CALR3 Calreticulin in Sus scrofa

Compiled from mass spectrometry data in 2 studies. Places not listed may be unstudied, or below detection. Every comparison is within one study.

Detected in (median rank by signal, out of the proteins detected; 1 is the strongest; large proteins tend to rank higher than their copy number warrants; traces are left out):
  cerebral cortex; no. 600 of 4600 (1 study)
  caudate nucleus; no. 900 of 5100 (1 study)

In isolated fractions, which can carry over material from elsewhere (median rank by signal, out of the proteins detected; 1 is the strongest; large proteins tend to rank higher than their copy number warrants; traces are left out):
  seminal plasma, extracellular vesicles; no. 250 of 1700 (1 study)